**IL33 (Interleukin-33) in Homo sapiens**

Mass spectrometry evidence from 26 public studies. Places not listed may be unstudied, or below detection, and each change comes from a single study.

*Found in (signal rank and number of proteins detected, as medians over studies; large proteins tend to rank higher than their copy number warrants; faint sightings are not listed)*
colorectal cancer organoids — #1700 of 6200 (1 study)
aortic endothelial cells — #2600 of 8600 (1 study)
lung — #2600 of 8300 (2 studies, 2400 to 2700)
LS180 cells — #3000 of 11000 (1 study)
LS1034 cells — #3000 of 7900 (1 study)
mitral valve — #2000 of 3000 (1 study)
aortic valve — #2300 of 3800 (1 study)
colon organoids — #3400 of 7500 (1 study)
liver sinusoidal endothelial cells — #3600 of 6800 (1 study)
granulosa cells — #3300 of 5700 (1 study)
cholangiocytes — #4200 of 7500 (1 study)
liver endothelial cells — #4500 of 8400 (1 study)
breast — #4500 of 7300 (1 study)
thoracic aorta — #4700 of 6800 (1 study)
brain endothelial cells — #5400 of 8500 (1 study)
MDA-MB-468 cells — #6300 of 11000 (1 study)
SW1463 cells — #5800 of 8600 (1 study)
colorectal tumor — #6200 of 10000 (1 study)
lentoid bodies — #5800 of 8700 (1 study)

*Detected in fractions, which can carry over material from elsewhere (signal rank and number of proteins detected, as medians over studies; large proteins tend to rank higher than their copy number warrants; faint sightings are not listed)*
engineered vascular tissue, ECM-enriched extract (guanidine) — #1000 of 7800 (1 study)
engineered vascular tissue, soluble extract — #2400 of 8100 (1 study)

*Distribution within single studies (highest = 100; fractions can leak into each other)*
HCC70 cells 100, HCC1187 cells 32, HCC1937 cells 23, HCC1569 cells 15, down to HCC1954 cells 13
SUM149PT cells 100, BT-20 cells 29, HCC1419 cells 25, HCC38 cells 24, down to T47D cells 20

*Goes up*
primary human intrahepatic cholangiocytes grown in culture | 3 µM Compound X (18 h) vs DMSO vehicle | 1.5× (n=3)
CT5-3hTERT cancer-associated fibroblast spheroids | omipalisib vs DMSO | 2.7× (n=3)
human SW1222 colorectal cancer cells | hypoxia vs normoxia, both at pH 6.4 | 3.1× (n=3)
human SW1222 colorectal cancer cells | acidic pH 6.4 vs pH 7.4, both in hypoxia | 1.9× (n=3)
human testicular peritubular cells cultured from testis | 1 mM adenosine (24 h) vs untreated | 6.1× (n=5)

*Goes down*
surgically resected breast tissue from patients with triple-negative breast cancer | triple-negative breast tumor vs matched adjacent non-tumor tissue | 6× (n=9)
human GP2d colon cancer cells | 50 nM compound 4 (8 h) vs DMSO | 1.4× (n=3)
lung tissue of non-small cell lung cancer patients | lung tumor vs normal tumor-adjacent tissue | 2.3× (n=25)
early-stage non-small cell lung cancer tumours | large cell carcinoma vs adenocarcinoma | 1.4× (n=22)
human umbilical vein endothelial cells (HUVEC) cultured under flow or static conditions | laminar shear stress vs static | 7.3× (n=4)
human umbilical vein endothelial cells (HUVEC) cultured under flow or static conditions | oscillatory shear stress vs static | 7.3× (n=4)

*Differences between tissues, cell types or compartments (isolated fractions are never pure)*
Homo sapiens | subacromial bursa vs supraspinatus tendon | 3.6× higher (n=7)